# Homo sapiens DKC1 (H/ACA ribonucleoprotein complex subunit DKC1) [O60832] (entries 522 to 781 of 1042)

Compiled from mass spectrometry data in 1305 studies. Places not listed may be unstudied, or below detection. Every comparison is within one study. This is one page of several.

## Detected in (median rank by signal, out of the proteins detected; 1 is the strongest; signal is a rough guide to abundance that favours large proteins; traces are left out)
HFFF-TERT fibroblasts (Homo sapiens with human cytomegalovirus) — #1500 of 5800 (1 study)
colorectal tumor — #1200 of 4000 (5 studies, 820 to 2200)
colon organoids — #1100 of 3300 (3 studies, 390 to 2200)
iPSC-derived midbrain progenitor cells — #1600 of 6700 (1 study)
renal proximal tubular epithelial cells (Homo sapiens with BK polyomavirus) — #1700 of 7500 (1 study)
cortical organoids — #1400 of 4900 (4 studies, 750 to 1900)
epithelial cells — #1000 of 2900 (1 study)
bone marrow mesenchymal stromal cells — #1400 of 4800 (2 studies, 1300 to 1400)
synovial fibroblasts — #1300 of 4100 (2 studies, 1100 to 1400)
WI-38 cells — #990 of 2500 (1 study)
HepaRG cells — #930 of 2200 (1 study)
PC-3 and PC-3M cells — #1000 of 2600 (1 study)
NCI-H1650 cells — #1100 of 3300 (1 study)
RPE1 cells — #1100 of 3000 (5 studies, 600 to 1700)
EGI-1 cells — #1500 of 5800 (1 study)
organotypic epidermis — #1600 of 6700 (1 study)
placental villi (Homo sapiens with Zika virus) — #1100 of 3200 (1 study)
T cells — #1300 of 4000 (7 studies, 560 to 2400)
T47D cells — #1300 of 4300 (8 studies, middle half 840 to 1700)
WM-266-4 cells — #990 of 2500 (1 study)
IGROV1 cells — #1400 of 5200 (1 study)
GSC456 glioblastoma stem cells — #1700 of 7000 (1 study)
microglia — #1700 of 7200 (1 study)
myoblasts — #1200 of 3400 (1 study)
THP-1 macrophages (Homo sapiens with Vaccinia virus) — #1700 of 7200 (1 study)
dental pulp stem cells — #1300 of 4400 (1 study)
myoblasts (Homo sapiens with Zika virus) — #1200 of 3300 (1 study)
soleus muscle — #1500 of 5800 (1 study)
NIH:OVCAR-3 cells — #1400 of 4900 (1 study)
colorectal adenoma — #1500 of 5200 (2 studies, 1200 to 1700)
DAOY cells — #1600 of 5900 (2 studies, 370 to 2800)
OCI cells — #1100 of 2900 (1 study)
NCI-H23 cells — #1500 of 5400 (2 studies, 1200 to 1800)
vertebra — #1600 of 5700 (1 study)
pancreatic ductal adenocarcinoma xenograft (Homo sapiens with Mus musculus) — #1100 of 2800 (1 study)
testis — #1300 of 3900 (2 studies)
placenta — #1000 of 2500 (1 study)
colon — #1400 of 4300 (6 studies, 940 to 2000)
MNT-1 cells — #1600 of 5800 (2 studies)
dentate gyrus — #1500 of 4900 (1 study)
blastocyst — #1600 of 5800 (1 study)
nasal mucosa — #1300 of 4000 (1 study)
oral squamous cell carcinoma — #1400 of 4600 (1 study)
UPMM3 cells — #1200 of 3200 (1 study)
SiHa cells (Homo sapiens with Human papillomavirus type 16) — #1300 of 3900 (1 study)
air-liquid interface bronchial epithelial cultures (Homo sapiens with Rhinovirus C) — #920 of 1900 (1 study)
cartilage chondrocytes — #1200 of 3100 (1 study)
bronchial epithelial cells — #1300 of 3700 (3 studies, 1000 to 1500)
adrenal medulla — #1100 of 2400 (1 study)
trophoblast stem cells — #1500 of 5200 (2 studies, 1500 to 1600)
NT2-D1 cells — #1500 of 4800 (1 study)
Hs 766T cells — #1000 of 2400 (2 studies, 1000 to 1100)
Caki-1 cells — #1100 of 2800 (2 studies, 860 to 1400)
HBEC3-KT cells — #1500 of 4600 (1 study)
lung — #1400 of 4000 (8 studies, middle half 930 to 1700)
RPTEC/TERT1 cells — #1200 of 3300 (2 studies, 1200 to 1300)
CaOV3 cells — #1500 of 5000 (1 study)
neuroepithelial stem cells — #1200 of 3200 (1 study)
SK-OV-3 cells — #1400 of 4400 (4 studies, 1100 to 2000)
paraganglioma — #1300 of 3500 (1 study)
bronchial epithelial cells (Homo sapiens with Severe acute respiratory syndrome-related coronavirus) — #1600 of 5400 (1 study)
ileum — #1300 of 3500 (1 study)
pancreas — #1500 of 4500 (5 studies, 680 to 1500)
intestine — #1100 of 2600 (1 study)
transplanted colon organoids — #1500 of 4700 (1 study)
skin fibroblasts — #1500 of 4300 (8 studies, middle half 1300 to 2000)
podocytes — #1200 of 2900 (1 study)
HMEC-1 cells — #1300 of 3300 (1 study)
breast cell lines — #1100 of 2300 (1 study)
bronchial epithelial cells (Homo sapiens with Severe acute respiratory syndrome coronavirus 2) — #1700 of 5400 (1 study)
LGG275 astrocytoma cells — #1700 of 5300 (1 study)
AC16 cells — #1900 of 6500 (2 studies, 1300 to 2400)
BeWo b30 cells — #1500 of 4000 (1 study)
ReN-derived astrocytes — #1100 of 2300 (1 study)
colon mucosa — #1400 of 3700 (4 studies, 1200 to 1500)
neural stem cells — #2100 of 8400 (2 studies, 2000 to 2300)
intrahepatic cholangiocarcinoma cell lines — #1200 of 2700 (1 study)
MOLT-4 cells — #1700 of 5600 (2 studies, 570 to 2900)
iris — #1200 of 2800 (1 study)
prostate tumor xenograft — #910 of 1500 (1 study)
metastatic tumor — #1100 of 2100 (1 study)
monocytes — #1300 of 2900 (4 studies, 800 to 1600)
kidney — #1500 of 4200 (4 studies, 1100 to 1900)
CFPAC-1 cells — #1100 of 2200 (2 studies, 1000 to 1200)
DKFZ-BT66 cells — #1800 of 5700 (1 study)
meibomian gland carcinoma cells — #1500 of 3800 (1 study)
blood neutrophils — #1500 of 3900 (8 studies, middle half 1300 to 1700)
neutrophils — #1300 of 3100 (4 studies, 1200 to 1900)
NCH82 cells — #1200 of 2600 (1 study)
EBC-1 cells — #2000 of 7100 (1 study)
IMR-90 cells — #2100 of 7500 (1 study)
OECM-1 cells — #2000 of 6700 (1 study)
H1299 cells — #2100 of 7300 (3 studies, 1200 to 4000)
dermal lymphatic endothelial cells — #1600 of 4600 (1 study)
cardiac microtissue — #1400 of 3300 (1 study)
differentiated SH-SY5Y cells — #890 of 1300 (1 study)
triple-negative breast cancer cells — #1200 of 2300 (1 study)
iPSC-derived cardiomyocyte differentiation culture — #1600 of 4400 (1 study)
foreskin fibroblasts — #1800 of 5100 (2 studies, 1200 to 2400)
mammary epithelial and breast cancer cell lines — #1600 of 4300 (1 study)
HCA2 fibroblasts — #1100 of 2000 (1 study)
pancreatic stellate cells — #1600 of 4200 (1 study)
stratum corneum — #1500 of 3500 (1 study)
QH cells — #1500 of 3500 (1 study)
skeletal muscle myotubes — #1500 of 3400 (2 studies, 1200 to 1800)
SCC61 cells — #1500 of 3300 (1 study)
HLE-B3 cells — #1700 of 4600 (1 study)
intestinal organoid monolayers (Homo sapiens with microbial community) — #2000 of 6300 (1 study)
KURAMOCHI cells — #1800 of 5100 (1 study)
Huh7 cells (Homo sapiens with Zika virus) — #1100 of 1800 (1 study)
SU-DIPGXIII cells — #1300 of 2600 (1 study)
cardiac fibroblasts — #1500 of 3200 (2 studies, 1200 to 1700)
exocrine pancreas parenchyma — #1300 of 2500 (1 study)
synovial membrane — #2200 of 7000 (1 study)
liver spheroids — #2000 of 5900 (1 study)
skin — #1500 of 3400 (9 studies, middle half 1200 to 1800)
kidney organoids — #1600 of 3800 (2 studies, 1200 to 2100)
prefrontal cortex — #2400 of 8500 (1 study)
cytotrophoblast progenitor cells — #1400 of 2900 (1 study)
thoracic aorta — #2200 of 6800 (1 study)
neural stem cell spheroids — #1400 of 2600 (1 study)
pheochromocytoma cells — #1600 of 3600 (1 study)
monocyte-derived macrophages — #1900 of 5000 (6 studies, 940 to 2400)
colon goblet cells — #2200 of 6800 (1 study)
amniotic fluid cells — #1400 of 2700 (1 study)
brain — #2100 of 5700 (2 studies, 2000 to 2200)
pancreatic stroma — #2000 of 5300 (1 study)
jejunal enteroids — #2300 of 6700 (1 study)
HFF-1 cells (Homo sapiens with Monkeypox virus) — #1500 of 3000 (1 study)
kidney tubulointerstitium — #2300 of 6800 (1 study)
bronchoalveolar lavage fluid — #1900 of 4600 (1 study)
SGBS preadipocytes — #1400 of 2600 (1 study)
intestinal epithelial cell monolayers — #2100 of 5500 (1 study)
lung adenocarcinoma cells — #2400 of 7100 (2 studies, 1400 to 3300)
lung tumor — #1900 of 4700 (5 studies, 910 to 2200)
myotubes — #1400 of 2500 (3 studies, 1000 to 1800)
bile duct — #1900 of 4600 (1 study)
dermal fibroblasts — #2200 of 5800 (7 studies, 900 to 2300)
DU145 cells — #2200 of 6200 (2 studies, 1900 to 2600)
urinary bladder — #1900 of 4600 (1 study)
brain organoids (Homo sapiens with Oropouche virus) — #2100 of 5200 (1 study)
UMRC-2 cells — #1400 of 2400 (1 study)
BEAS-2B cells — #2100 of 5200 (2 studies, 1700 to 2500)
adipose-derived stem cells — #1600 of 3100 (1 study)
NCI-H292 cells — #2300 of 6000 (1 study)
MUTZ-3 cells — #1900 of 4200 (1 study)
dermis — #1500 of 2500 (2 studies, 1200 to 1800)
iPSC-derived podocytes — #1700 of 3400 (1 study)
LN-229 cells — #1600 of 2900 (1 study)
hepatocytes — #1900 of 4100 (7 studies, 1200 to 2000)
ascending colon — #1400 of 2300 (1 study)
stem cell-derived cardiomyocyte aggregates — #1900 of 4000 (1 study)
liver — #2100 of 4800 (16 studies, middle half 1400 to 2500)
trophectoderm stem cells — #1700 of 3000 (1 study)
differentiated neural progenitor cells — #2300 of 5900 (1 study)
jejunal enterocytes — #2400 of 6200 (1 study)
high-grade glioma — #1800 of 3500 (2 studies, 990 to 2600)
adipocytes — #1700 of 3000 (1 study)
HFFF2 cells (Homo sapiens with Human betaherpesvirus 5) — #2500 of 6800 (1 study)
pancreatic β-like cell spheroids — #1500 of 2400 (1 study)
iPSC-derived cortical neurons — #2300 of 5500 (2 studies, 2200 to 2300)
HCT-15 cells — #2300 of 5900 (2 studies, 1300 to 3400)
esophageal epithelium — #1500 of 2500 (1 study)
melanoma — #2600 of 7300 (3 studies, 1300 to 2900)
glioblastoma tumor — #1700 of 3100 (1 study)
cortical neurons — #1400 of 2200 (1 study)
H4 neuroglioma cells — #1800 of 3500 (1 study)
mature monocyte-derived dendritic cells (Homo sapiens with human herpesvirus 2) — #1900 of 3800 (1 study)
anterior lens capsule — #2300 of 5500 (1 study)
monocyte-derived mature dendritic cells (Homo sapiens with Human alphaherpesvirus 1) — #2000 of 3900 (1 study)
coronary artery smooth muscle cells — #1900 of 3600 (2 studies, 1700 to 2100)
monocyte-derived mature dendritic cells — #2000 of 3900 (1 study)
HFFF2 cells — #2600 of 6700 (1 study)
Huh-7 Lunet cells — #1700 of 2700 (1 study)
cardiac organoids — #2300 of 5200 (2 studies, 2200 to 2500)
iPSC-derived dopaminergic neurons — #3000 of 8800 (1 study)
pleura — #2400 of 5500 (1 study)
VM-Cub-1 cells — #1600 of 2400 (1 study)
mature monocyte-derived dendritic cells — #2000 of 3800 (1 study)
iPSC-derived macrophages — #2200 of 4500 (4 studies, 1000 to 2800)
primary hepatocytes — #2500 of 5400 (2 studies, 2100 to 2900)
hepatocyte spheroids — #1900 of 3200 (3 studies, 1700 to 2400)
olfactory neuroepithelial cells — #1800 of 2900 (1 study)
HEK293A cells — #2300 of 4400 (1 study)
bone marrow mesenchymal progenitor cells — #2000 of 3500 (1 study)
mature monocyte-derived dendritic cells (Homo sapiens with human herpesvirus 1) — #2100 of 3800 (1 study)
jejunal mucosa — #2800 of 6400 (1 study)
gingival fibroblasts (Homo sapiens with Human alphaherpesvirus 1) — #2500 of 5200 (1 study)
interventricular septum — #2600 of 5400 (1 study)
retinal pigment epithelium — #3000 of 7100 (1 study)
sonicate fluid — #1900 of 2700 (1 study)
Tig120 fibroblasts — #2100 of 3500 (1 study)
monocyte-derived mature dendritic cells (Homo sapiens with Human alphaherpesvirus 2) — #2200 of 3900 (1 study)
carotid atherosclerotic plaque — #2400 of 4400 (1 study)
macrophages — #2300 of 3900 (1 study)
Purkinje cells — #2200 of 3400 (1 study)
circulating osteoprogenitor cells — #2000 of 2900 (1 study)
cerebellum — #2300 of 3900 (1 study)
UPMM2 cells — #2100 of 3000 (1 study)
MDA-MB-415 cells — #2500 of 4000 (1 study)
OE19 cells — #2200 of 3200 (1 study)
skeletal muscle fibers — #2200 of 3200 (1 study)
olfactory bulb — #2300 of 3300 (1 study)
right atrial appendage — #2500 of 3900 (1 study)
rectal cancer — #2500 of 4000 (1 study)
pancreatic cancer cell lines — #2400 of 3500 (1 study)
hippocampal graft (Homo sapiens with Mus musculus) — #3700 of 7600 (1 study)
kidney tubules — #3000 of 5000 (1 study)
left ventricle — #3500 of 6200 (3 studies, 2800 to 4800)
cultured adipocytes — #3500 of 6000 (1 study)
white matter — #3800 of 6900 (1 study)
right atrium — #3400 of 5300 (1 study)
left atrium — #3400 of 5300 (1 study)
cerebral cortex — #3500 of 5500 (1 study)
myocardium — #3700 of 6000 (1 study)
entorhinal cortex — #3400 of 4800 (1 study)
LX-2 cells — #4300 of 7300 (2 studies, 4200 to 4300)
2-cell embryo — #4000 of 6100 (1 study)

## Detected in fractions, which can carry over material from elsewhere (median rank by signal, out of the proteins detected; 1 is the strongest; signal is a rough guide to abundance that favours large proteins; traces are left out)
HCT116 cells, nucleoli — #35 of 970 (1 study)
Huh7 cells, nucleus — #92 of 4200 (1 study)
H1299 cells, nuclear inclusions — #100 of 3300 (1 study)
U2OS cells, chromatin — #120 of 3600 (2 studies, 85 to 160)
HAP1 cells, nucleus — #120 of 2400 (1 study)
SH-SY5Y cells, cell surface — #120 of 2300 (1 study)
HEK293T cells, microsomes — #210 of 6400 (1 study)
HEK293 cells, chromatin — #180 of 4500 (1 study)
SUP-B15 cells, cell surface — #140 of 2300 (1 study)
KBM-7 cells, chromatin — #170 of 3200 (1 study)
NCI-H358 tumoroids, extracellular matrix extract — #150 of 2500 (1 study)
HEK293 cells, Sarkosyl-soluble fraction — #180 of 3300 (1 study)
RPE1 cells, chromatin — #230 of 4600 (1 study)
HEK293 cells, nucleus — #120 of 1200 (1 study)
RPMI 8226 cells, cell surface — #190 of 2900 (2 studies, 170 to 210)
BV-173 cells, cell surface — #180 of 2500 (1 study)
REH cells, nucleus — #140 of 1400 (1 study)
foreskin fibroblasts, nucleus — #260 of 4500 (1 study)
EBV B lymphoblastoid cells, cell surface — #240 of 2700 (1 study)
HL-60 cells, nucleus — #190 of 1600 (2 studies, 160 to 220)
RS4;11 cells, cell surface — #250 of 2600 (1 study)
ARH-77 cells, cell surface — #260 of 2500 (1 study)
SEM cells, cell surface — #260 of 2400 (1 study)
MDA-MB-231 cells, nucleus — #360 of 4600 (1 study)
metastatic melanoma tissue, extracellular vesicles — #420 of 6000 (1 study)
AMO-1 cells, cell surface — #280 of 2600 (3 studies, 260 to 330)
BEL-1 cells, cell surface — #270 of 2300 (1 study)
myeloma plasma cells, cell surface — #260 of 2000 (1 study)
coronary artery endothelial cells, nucleus — #200 of 1200 (1 study)
SU-DHL-5 cells, chromatin — #340 of 3400 (1 study)
MM.1S cells, cell surface — #320 of 2900 (1 study)
naive pluripotent stem cells, chromatin — #450 of 5600 (1 study)
TOM-1 cells, cell surface — #290 of 2300 (1 study)
fibroblasts, nucleus (Homo sapiens with Murine respirovirus) — #500 of 6600 (1 study)
plasma cells, cell surface — #370 of 3500 (1 study)
HEK293 cells, exported nanoparticle-condensate complexes — #320 of 2500 (1 study)
fibroblasts, nucleus — #510 of 6600 (1 study)
U2OS cells, microtubule-enriched residue — #350 of 2800 (1 study)
breast cancer bone metastatic cells, Dact1 condensates — #220 of 1100 (1 study)
U2OS cells, nucleus — #320 of 2300 (2 studies, 250 to 390)
engineered vascular tissue, ECM-enriched extract (guanidine) — #610 of 7800 (1 study)
REH cells, cell surface — #330 of 2300 (1 study)